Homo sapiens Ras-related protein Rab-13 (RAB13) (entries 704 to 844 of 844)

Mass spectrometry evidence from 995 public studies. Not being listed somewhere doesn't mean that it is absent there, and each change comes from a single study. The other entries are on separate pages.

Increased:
Sertoli cell only syndrome vs obstructive azoospermia with normal spermatogenesis, in formalin-fixed paraffin-embedded testis biopsies from men with azoospermia: 1.6-fold (n=9)
Semliki Forest virus infection vs mock, in human THP-1 cells: 2.1-fold (n=4)
TNF plus cycloheximide (4 h) vs before treatment, in culture supernatant of human THP-1 cells: 4.9-fold (n=4)
TNF plus cycloheximide (24 h) vs before treatment, in culture supernatant of human THP-1 cells: 2.7-fold (n=4)
PMA-differentiated M0 macrophages vs undifferentiated THP-1 monocytes, in PMA-differentiated human THP-1 macrophages vs human THP-1 cells: 7.2-fold (n=3)
prostratin vs untreated, in human U1 promonocytic cells latently infected with HIV-1: 2.1-fold (n=3)
DON vs untreated, in human U1 promonocytic cells latently infected with HIV-1: 1.4-fold (n=3)
DON plus prostratin vs untreated, in human U1 promonocytic cells latently infected with HIV-1: 1.8-fold (n=3)
1 nM R1881 for 28 h vs DMSO, in human VCaP prostate cancer cells after 2 days in hormone-deprived medium: 1.7-fold (n=3)

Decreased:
SARS-CoV-2 infection vs mock, both vehicle-treated, in primary normal human bronchial epithelial cells (NHBE) grown in culture: 1.6-fold (n=6)
day 25 vs day 0 of differentiation, in human cerebral organoids derived from stem cells: 1.7-fold (n=4)
day 43 vs day 0 of differentiation, in human cerebral organoids derived from stem cells: 2.2-fold (n=4)
day 70 vs day 0 of differentiation, in human cerebral organoids derived from stem cells: 2.3-fold (n=4)
day 120 vs day 0 of differentiation, in human cerebral organoids derived from stem cells: 2.5-fold (n=4)
14 days of differentiation (PBS) vs undifferentiated, in human neural stem cells differentiated in culture for 14 days vs human neural stem cells in culture: 2-fold (n=3)
embryoid bodies vs iPSCs, in embryoid bodies differentiated from human hi12 iPSCs vs human hi12 induced pluripotent stem cells: 1.5-fold (n=3)
embryoid body differentiation vs undifferentiated stem cells, in embryoid bodies differentiated from human H9 embryonic stem cells vs human H9 embryonic stem cells: 1.8-fold (n=3)
embryoid body differentiation vs undifferentiated stem cells, in embryoid bodies differentiated from human HS980 embryonic stem cells vs human HS980 embryonic stem cells: 1.7-fold (n=3)
doxycycline-induced EWSR1-FLI1 knockdown vs untreated, in human EW-7 Ewing sarcoma cells with doxycycline-inducible EWSR1-FLI1 shRNA: 1.7-fold (n=3)
high-irradiance red light vs dark control, in human HaCaT keratinocytes: 5.3-fold (n=4)
ATP5MG-tFT vs ILE-Deg-tFT expression, in human HEK293 Flp-In T-REx cells: 1.8-fold (n=4)
day 12 of hepatogenic differentiation vs day 0 undifferentiated, in human induced pluripotent stem cells undergoing hepatogenic differentiation: 2.5-fold (n=4)
day 12 of HC3X differentiation vs day 0 undifferentiated, in human induced pluripotent stem cells undergoing hepatogenic differentiation: 3.4-fold (n=4)
day 20 of HC3X differentiation vs day 0 undifferentiated, in human induced pluripotent stem cells undergoing hepatogenic differentiation: 4.6-fold (n=4)
simvastatin (25 µM, 48 h) vs vehicle control, in human HepG2 cells: 2.9-fold (n=3, technical repeats)
vaccinia virus infection (18 h) vs mock, in human HFFF-TERT fibroblasts, cell-surface glycoprotein enrichment: 1.7-fold (n=2)
25 µM mitragynine (24 h) vs DMSO vehicle, in human HT-29 colorectal adenocarcinoma cells: 1.8-fold (n=5)
induced hepatocytes vs iPSCs, both control, in induced hepatocytes differentiated from human iPSCs in culture vs human induced pluripotent stem cells: 2-fold (n=5)
Ngn2-induced neurons (18 days) vs hiPSCs, in human hiPSC-derived Ngn2-induced neurons vs human hiPSCs: 3.8-fold (n=2)
day 1 vs day 0 of neuronal differentiation, in H9 human embryonic stem cells differentiating into induced neurons by NGN2 induction: 1.4-fold (n=2)
day 2 vs day 0 of neuronal differentiation, in H9 human embryonic stem cells differentiating into induced neurons by NGN2 induction: 1.7-fold (n=2)
day 4 vs day 0 of neuronal differentiation, in H9 human embryonic stem cells differentiating into induced neurons by NGN2 induction: 1.9-fold (n=2)
day 6 vs day 0 of neuronal differentiation, in H9 human embryonic stem cells differentiating into induced neurons by NGN2 induction: 1.9-fold (n=2); this study has 3 more such comparisons
9 days of differentiation vs undifferentiated iPSCs, in human iPSC-derived NGN2-induced glial-free excitatory neurons (igNeurons) differentiated from iPSCs: 39-fold (n=3)
day 7 of neuronal induction vs undifferentiated iPSCs, in human iPSC-derived cells carrying doxycycline-inducible NGN2, cultured feeder-free: 3.1-fold (n=3)
day 14 of neuronal induction vs undifferentiated iPSCs, in human iPSC-derived cells carrying doxycycline-inducible NGN2, cultured feeder-free: 2.2-fold (n=3)
day 3 of neuronal differentiation vs undifferentiated iPSCs, in human KOLF2.1J iPSCs differentiated into neurons in culture: 1.7-fold (n=5)
day 7 of neuronal differentiation vs undifferentiated iPSCs, in human KOLF2.1J iPSCs differentiated into neurons in culture: 2.6-fold (n=5)
day 10 of neuronal differentiation vs undifferentiated iPSCs, in human KOLF2.1J iPSCs differentiated into neurons in culture: 5.4-fold (n=5)
day 14 of neuronal differentiation vs undifferentiated iPSCs, in human KOLF2.1J iPSCs differentiated into neurons in culture: 5.1-fold (n=5); this study has 2 more such comparisons
day 3 vs day 0 of doxycycline-induced NGN3 differentiation, in human NGN3-inducible iPSC-derived neurons (NGN3m line) differentiated in culture: 1.6-fold (n=3)
day 5 vs day 0 of doxycycline-induced NGN3 differentiation, in human NGN3-inducible iPSC-derived neurons (NGN3m line) differentiated in culture: 1.6-fold (n=3)
day 4 of differentiation vs day 0 iPSCs, in human Ff-I01 iPSCs differentiated into hepatocyte-like cells in 2D culture: 1.7-fold (n=2)
day 7 of differentiation vs day 0 iPSCs, in human Ff-I01 iPSCs differentiated into hepatocyte-like cells in 2D culture: 1.6-fold (n=3)
day 9 of differentiation vs day 0 iPSCs, in human Ff-I01 iPSCs differentiated into hepatocyte-like cells in 2D culture: 1.5-fold (n=3)
day 11 of differentiation vs day 0 iPSCs, in human Ff-I01 iPSCs differentiated into hepatocyte-like cells in 2D culture: 1.8-fold (n=3); this study has 3 more such comparisons
pitavastatin (24 h) vs DMSO, in BRAF-inhibitor resistant cells, in human K029A melanoma cells: 1.9-fold (n=3)
pitavastatin (24 h) vs DMSO, in LacZ-expressing cells, in chronically BRAF-inhibitor adapted human K029A melanoma cells: 1.5-fold (n=3)
differentiation day 3 (72 h) vs proliferating myoblasts (day -1), in immortalized human KM155C25 skeletal muscle satellite cells: 1.4-fold (n=3)
differentiation day 4 (96 h) vs proliferating myoblasts (day -1), in immortalized human KM155C25 skeletal muscle satellite cells: 1.6-fold (n=3)
M2a vs M1 polarization, both in 2D culture, in human macrophages cultured on type I collagen: 3.1-fold (n=2)
miR-200c knockout vs wild type, both treated with 5 µM doxorubicin for 6 h, in human MCF7 breast cancer cells: 1.7-fold (n=3)
tamoxifen-resistant (TAMR) vs parental, both serum-starved and unstimulated, in human MCF7 breast cancer cells: 1.5-fold (n=3)
MDA-MB-231 triple-negative breast cancer cells vs non-tumorigenic MCF-10A cells, in human MDA-MB-231 breast cancer cells vs human MCF-10A breast epithelial cells: 1.5-fold (n=9)
PMA (96 h) vs untreated, in human MO3.13 oligodendroglial cell line: 1.7-fold (n=3)
100 nM crenolanib vs DMSO control, in extracellular vesicles secreted by human MOLM-14 acute myeloid leukemia cells: 1.5-fold (n=3)
10 nM crenolanib plus 50 nM HPI-1 vs DMSO control, in extracellular vesicles secreted by human MOLM-14 acute myeloid leukemia cells: 1.4-fold (n=3)
interleukin-4 (M2a polarisation) vs M-CSF-only control, in surface proteins of human monocyte-derived macrophages differentiated in culture from CD14+ blood monocytes: 1.9-fold (n=2)
baicalein vs control, both stimulated with TGF-β1, in human MRC-5 lung fibroblast cells: 1.8-fold (n=3)
ALKAL2 with lorlatinib vs ALKAL2 alone, 24 h, in human NB1 neuroblastoma cells: 1.4-fold (n=2)
day 59 duct-like organoids vs day 13 pancreatic progenitors, in pancreatic cells differentiated in vitro from human embryonic stem cell line HUES8: 1.4-fold (n=3)
5 uM brequinar (7 days) vs DMSO, in human PaTu-8902 pancreatic cancer cells: 1.5-fold (n=3)
doxycycline-induced EWSR1-FLI1 knockdown vs untreated, in human POE Ewing sarcoma cells with doxycycline-inducible EWSR1-FLI1 shRNA: 1.6-fold (n=3)
KSFM vs MEM culture medium in RWPE-1 cells, in human RWPE-1 benign prostate epithelial cells: 1.7-fold (n=3)
BCH-HSP-C01 vs DMSO vehicle, in AP4B1 knockout cells, in retinoic acid-differentiated human SH-SY5Y neuroblastoma cells: 2.7-fold (n=6)
500 nM decitabine vs untreated, in human SKOV3-IP1 ovarian cancer cells: 1.7-fold (n=3)
4 days vs 0 min of differentiation, in human pluripotent stem cells differentiating into cerebral organoids: 1.4-fold (n=4)
10 µM ALGERNON (72 h) vs untreated, in human U251 glioblastoma cells: 1.5-fold (n=3)
CPSF6 knockdown vs non-silencing control, both at 39 °C, in human U-2 OS osteosarcoma cells: 1.6-fold (n=4)
reconditioning with whole blood vs decellularized, in tissue-engineered human veins: 1.4-fold (n=15)

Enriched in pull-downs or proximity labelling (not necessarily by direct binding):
CAR-BirA BioID vs control construct, in streptavidin pull-downs from human 16HBE bronchial epithelial cells: 5.2-fold (n=4)
biotin vs no biotin in MyrPalm-BirA* cells, in streptavidin pull-downs from sucrose-gradient fractions of human cells expressing MyrPalm-BirA*: quantified only in MyrPalm plus biotin (n=3)
MyrPalm-BirA* with biotin vs non-targeted BirA*, in streptavidin pull-downs from sucrose-gradient fractions of human cells expressing MyrPalm-BirA* vs streptavidin pull-downs from sucrose-gradient fractions of human cells expressing BirA*: quantified only in MyrPalm plus biotin (n=2)
CD47 pull-down vs control vector, in anti-HA pull-downs from human glioblastoma cells: 2.9-fold (n=3)
CD47 delta TM pull-down vs control vector, in anti-HA pull-downs from human glioblastoma cells: 2.5-fold (n=4)
Kir2.1 wild-type BioID vs transmembrane control BioID, in BirA*-FLAG bait BioID streptavidin pull-downs from human Flp-In T-REx 293 cells: quantified only in Kir2.1 WT (n=3)
GFP-METTL9 pull-down vs GFP alone, in GFP-Trap pull-downs from human HEK-293 T-REx Flp-In cells: 5.5-fold (n=3)
DOR-APEX2 pull-down vs cytoplasmic GFP-APEX2 pull-down, both with non-targeting siRNA, in streptavidin pull-downs of APEX2-biotinylated proteins from human HEK293 Flp-In cells: 2.5-fold (n=3)
PLD3-FLAG pull-down vs untagged PLD3 control, in anti-FLAG pull-downs from human HEK293T cells co-expressing PLD3 and FICD: 7.4-fold (n=3)
SAD P protein wild-type pull-down vs negative control pull-down, in pull-downs from human HEK293T cells: 11-fold (n=3)
SAD P protein S179P mutant pull-down vs negative control pull-down, in pull-downs from human HEK293T cells: 22-fold (n=3)
TOMM22-FLAG pull-down vs empty vector pull-down, in anti-FLAG pull-downs from mitochondria of human HEK293T cells: 2.1-fold (n=4)
TOMM22-FLAG pull-down vs empty vector pull-down, both after tBu-PhoX crosslinking, in anti-FLAG pull-downs from mitochondria of human HEK293T cells: 4.3-fold (n=5)
MCP-HSF1-BEL1 pull-down vs unfused MCP pull-down, in anti-FLAG pull-downs from human HEK293T cells expressing dCas9 and a CXCR4-targeting gRNA: quantified only in HSF1-BEL1 (n=4)
MCP-BEL1-VP16x2 pull-down vs unfused MCP pull-down, in anti-FLAG pull-downs from human HEK293T cells expressing dCas9 and a CXCR4-targeting gRNA: quantified only in BEL1-VP16x2 (n=4)
MCP-VP16x2-BEL1 pull-down vs unfused MCP pull-down, in anti-FLAG pull-downs from human HEK293T cells expressing dCas9 and a CXCR4-targeting gRNA: quantified only in VP16x2-BEL1 (n=4)
MCP-VIRF2-ICP4-11-MLLx3 pull-down vs unfused MCP pull-down, in anti-FLAG pull-downs from human HEK293T cells expressing dCas9 and a CXCR4-targeting gRNA: quantified only in VIRF2-ICP4-MLLx3 (n=4)
FRMD3-V5 anti-V5 pull-down vs empty vector anti-V5 pull-down, in anti-V5 immunoprecipitates from human HK-2 cells overexpressing FRMD3-V5 vs anti-V5 immunoprecipitates from human HK-2 cells transduced with empty vector: quantified only in FRMD3-V5 IP (n=3)
STAT1-TurboID vs TurboID-GFP, no IFN-α2, in streptavidin pull-downs of biotinylated proteins from human MRC-5/hTERT lung fibroblasts expressing TurboID fusions: 3.9-fold (n=3)
STAT1-TurboID vs TurboID-GFP, both with IFN-α2 for 20 min, in streptavidin pull-downs of biotinylated proteins from human MRC-5/hTERT lung fibroblasts expressing TurboID fusions: quantified only in STAT1 20 min (n=3)
STAT1-TurboID vs TurboID-GFP, both with IFN-α2 for 120 min, in streptavidin pull-downs of biotinylated proteins from human MRC-5/hTERT lung fibroblasts expressing TurboID fusions: 5.8-fold (n=3)
StcE E447D pull-down vs unenriched lysate, in StcE E447D mucin pull-downs from human OVCAR-3 ovarian cancer cell lysate vs human OVCAR-3 ovarian cancer cell lysate: 33-fold (n=3)
HA-Ub-PA probe pull-down vs no-probe control, in anti-HA pull-downs from human SH-SY5Y neuroblastoma cell lysates: 4.2-fold (n=2)
StcE E447D pull-down vs unenriched lysate, in StcE E447D mucin pull-downs from human SK-BR-3 breast cancer cell lysate vs human SK-BR-3 breast cancer cell lysate: 18-fold (n=3)
GFP-VPS4a pull-down vs GFP control pull-down, in anti-GFP pull-downs from human U2OS cells: 3.1-fold (n=3)
biotin-labelled surface pull-down vs no-biotin control, in surface-biotinylated proteins from human U-87 MG glioblastoma cells: quantified only in U87 biotin (n=3)

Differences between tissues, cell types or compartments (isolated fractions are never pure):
embryonal carcinoma cells vs foreskin fibroblasts, in Homo sapiens: 6.7-fold lower (n=3)
density fraction 4 (endo-lysosomal-enriched EVs) vs fraction 1 (plasma membrane-enriched EVs), in extracellular vesicles isolated by density gradient from postmortem brain tissue of individuals with Alzheimer's disease: 3.2-fold higher (n=8)
P1 subpopulation vs unfractionated bulk sEVs, in Homo sapiens cardiac progenitor cells extracellular vesicles: 2.6-fold higher (n=4)
P3 subpopulation vs unfractionated bulk sEVs, in Homo sapiens cardiac progenitor cells extracellular vesicles: 2.6-fold lower (n=4)
P1 vs P2 subpopulation, in small extracellular vesicles from human cardiac progenitor cell cultures, SEC-separated: 4-fold higher (n=4)
exomeres vs extracellular vesicle pellet, 2D culture, in conditioned medium of human DiFi colorectal cancer cells: quantified only in EV pellet 2D (n=3)
supermeres vs extracellular vesicle pellet, 2D culture, in conditioned medium of human DiFi colorectal cancer cells: quantified only in EV pellet 2D (n=3)
heavy EVs vs small EVs, in conditioned medium of human DiFi colorectal cancer cells grown in a 3D hollow-fiber bioreactor: 5.4-fold lower (n=4)
non-vesicular fraction vs small EVs, in conditioned medium of human DiFi colorectal cancer cells grown in a 3D hollow-fiber bioreactor: 6.2-fold lower (n=4)
embryonic stem cells vs foreskin fibroblasts, in Homo sapiens: 3.1-fold lower (n=3)
fibroblasts vs iPSCs, in Homo sapiens: 1.5-fold lower (n=3)
foreskin fibroblasts vs H9 embryonic stem cells, in Homo sapiens: 1.5-fold lower (n=3)
foreskin fibroblasts vs HS980 embryonic stem cells, in Homo sapiens: 1.4-fold lower (n=3)
nuclear vs cytoplasmic fraction, mock-infected, in Homo sapiens foreskin fibroblasts: 2-fold lower (n=3)
HCT116 vs HCT15 cells, both with BSA vehicle, in Homo sapiens: 1.8-fold higher (n=6)
nuclear fraction vs cytoplasmic fraction, in Homo sapiens HEK293F cells: 2.4-fold lower (n=4)
microsomes vs cell lysate, in human HEK293T cells expressing cleavable epitope-tagged REEP5: 2.6-fold higher (n=3)
microsomes vs cell lysate, in human HEK293T cells expressing cleavable epitope-tagged SEC61b: 2.3-fold higher (n=3)
HepG2 cells vs PH5CH hepatocytes, in Homo sapiens: 4.1-fold lower (n=3)
HT-29 cells vs iPSCs, in Homo sapiens: 2.5-fold lower (n=3)
hiPS cells vs HEK293 cells, both carrying inducible KRAB-dCas9, in Homo sapiens: 8-fold higher (n=3)
KURAMOCHI vs NIHOVCAR3 cells, in Homo sapiens: 1.8-fold higher (n=6)
KURAMOCHI vs CAOV3 cells, in Homo sapiens: 1.7-fold higher (n=6)
MCF-7 vs HEK293 cells, in Homo sapiens: 2.8-fold higher (n=3)
MDA-MB-453 exosomes vs MCF7 exosomes, in Homo sapiens extracellular vesicles: 1.6-fold higher (n=4)
extracellular vesicle fraction vs soluble factor fraction, in serum-free conditioned medium of human MRC5 lung fibroblasts: 3.2-fold higher (n=5)
hSYN1::dTomato+ neurons vs SOX2::EGFP+ progenitors at day 40, in Homo sapiens: 2.2-fold lower (n=3)
hSYN1::dTomato+ neurons vs SOX2::EGFP+ progenitors at day 60, in Homo sapiens: 1.9-fold lower (n=3)
hSYN1::dTomato+ neurons vs SOX2::EGFP+ progenitors at day 90, in Homo sapiens: 1.8-fold lower (n=3)
hSYN1::dTomato+ neurons vs SOX2::EGFP+ progenitors at day 120, in Homo sapiens: 1.8-fold lower (n=3)
SCC-25 cells vs HSC-6 cells, in Homo sapiens: 1.5-fold higher (n=3)
extracellular vesicles vs whole cell lysate, in Homo sapiens trophectoderm stem cells: 11-fold higher (n=6)

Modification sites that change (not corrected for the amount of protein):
S178 phosphorylation (P51153): cisplatin for 24 h vs untreated, V5-CT45 cells, in human OVCAR5 ovarian cancer cells: 3.5-fold higher (n=4)
S178 phosphorylation (P51153): copanlisib (24 h) vs vehicle control (24 h), in human pancreatic ductal adenocarcinoma cells: 1.8-fold lower (n=3)
S178 phosphorylation (P51153): copanlisib plus subasumstat (24 h) vs vehicle control (24 h), in human pancreatic ductal adenocarcinoma cells: 1.7-fold lower (n=3)
S178 phosphorylation (P51153): 4 days vs 0 min of differentiation, in human pluripotent stem cells differentiating into cerebral organoids: 1.4-fold lower (n=4)
S178 phosphorylation (P51153): 8 days vs 0 min of differentiation, in human pluripotent stem cells differentiating into cerebral organoids: 1.5-fold lower (n=4)
S178 phosphorylation (P51153): 10 µM ALGERNON (72 h) vs untreated, in human U251 glioblastoma cells: 1.6-fold lower (n=4)
S186 phosphorylation (P51153): 4 days vs 0 min of differentiation, in human pluripotent stem cells differentiating into cerebral organoids: 1.5-fold lower (n=4)
S186 phosphorylation (P51153): 8 days vs 0 min of differentiation, in human pluripotent stem cells differentiating into cerebral organoids: 1.4-fold lower (n=4)
T72 phosphorylation (P51153): CRP-XL (10 µg/ml, 5 min) vs resting, in washed blood platelets from healthy adult volunteers: 1.4-fold higher (n=5)
Y37 phosphorylation (P51153): 10% serum (10 min) vs untreated, in human cardiac myocytes (HCM) in culture: 52-fold higher (n=4)
Y5 phosphorylation (P51153): 10% serum (10 min) vs untreated, in human cardiac myocytes (HCM) in culture: 2.1-fold higher (n=4)
Y5 phosphorylation (P51153): pancreatic tumor vs non-tumor tissue, in human pancreatic tissue: 3.2-fold lower (n=15)
Y5 phosphotyrosine (P51153): ETC-159 (56 h) vs vehicle, in orthotopic xenograft tumours of human HPAF-II pancreatic cancer cells in NSG mice: 1.6-fold lower (n=5)